## Rattus norvegicus H1f2 – H1.2 linker histone, cluster member

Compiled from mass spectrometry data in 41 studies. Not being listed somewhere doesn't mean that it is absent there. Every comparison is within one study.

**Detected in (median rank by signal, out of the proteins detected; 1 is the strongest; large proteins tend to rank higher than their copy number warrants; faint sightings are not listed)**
  R28 cells; #3 of 4200 (1 study)
  lung; #9 of 5100 (1 study)
  testis; #22 of 4400 (2 studies, 16 to 29)
  kidney; #29 of 5100 (3 studies, 16 to 1900)
  INS-1 cells; #29 of 5000 (1 study)
  ependymal cells; #15 of 1100 (1 study)
  cultured neuronal cells; #55 of 6300 (1 study)
  skeletal muscle; #51 of 3400 (1 study)
  RCS cells; #63 of 3400 (1 study)
  astrocytes; #73 of 3700 (1 study)
  INS-1E cells; #96 of 6300 (2 studies, 47 to 140)
  cortical neurons; #140 of 4700 (1 study)
  periodontal ligament; #32 of 190 (1 study)
  heart; #190 of 2100 (7 studies, 120 to 580)
  neocortex; #280 of 3300 (1 study)
  PC12 cells; #400 of 3900 (1 study)
  liver; #480 of 3600 (6 studies, 42 to 2600)
  cardiomyocyte-neuron co-culture; #400 of 2500 (1 study)
  NR8383 cells; #820 of 6000 (1 study)
  visual cortex; #520 of 1900 (1 study)
  neurointermediate lobe of pituitary; #1100 of 7000 (1 study)
  hippocampus; #1200 of 5200 (6 studies, 160 to 4500)
  heart left ventricle; #950 of 3000 (2 studies, 920 to 980)
  frontal cortex; #1600 of 6700 (1 study)
  medial amygdala; #1900 of 4500 (1 study)
  spinal dorsal horn; #1200 of 1700 (1 study)

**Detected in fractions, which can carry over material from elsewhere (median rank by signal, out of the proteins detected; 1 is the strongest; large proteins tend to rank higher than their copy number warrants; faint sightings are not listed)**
  INS-1E cells, nucleus; #13 of 9300 (1 study)
  INS-1E cells, membranes; #85 of 9300 (1 study)
  cultured neuronal cells, culture medium; #84 of 2900 (1 study)
  hippocampus, synaptoneurosomes; #1100 of 3800 (1 study)

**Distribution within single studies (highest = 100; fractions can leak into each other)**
  lung 100, kidney 52, skeletal muscle 40, testis 33
  fractions of INS-1E cells: nucleus 100, whole 21, membranes 12, cytoplasm 1

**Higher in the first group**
  Torin1 vs untreated, wild type — rat RCS chondrosarcoma cells — 1.5-fold (n=4)
  Torin1 vs untreated, Fam134a/b/c triple knockout — rat RCS chondrosarcoma cells — 1.6-fold (n=4)

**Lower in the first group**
  LPS-induced septic shock vs saline control — left ventricle of heart of adult male Wistar rats — 2.3-fold (n=6)

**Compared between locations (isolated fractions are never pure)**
  defect callus with scaffold vs contralateral bone, diabetic rats, 21 days — femoral bone tissue of rats — 1.4-fold higher (n=4)
  cytoplasm vs total lysate — Rattus norvegicus INS-1E cells — 84-fold lower (n=3)
  membrane fraction vs total lysate — Rattus norvegicus INS-1E cells — 2-fold lower (n=3)
  nucleus vs total lysate — Rattus norvegicus INS-1E cells — 4.5-fold higher (n=3)
  lung vs kidney — Rattus norvegicus — 1.8-fold higher (n=4)